Title: NCU08277 Eukaryotic translation initiation factor 2 alpha subunit in Neurospora crassa

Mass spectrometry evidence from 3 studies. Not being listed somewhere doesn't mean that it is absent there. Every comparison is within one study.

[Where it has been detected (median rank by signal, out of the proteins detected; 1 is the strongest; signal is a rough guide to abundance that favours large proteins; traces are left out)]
- cultured cells: no. 330 of 3200 (2 studies, 320 to 350)
- mycelium: no. 500 of 3600 (1 study)
- conidia: no. 520 of 3600 (1 study)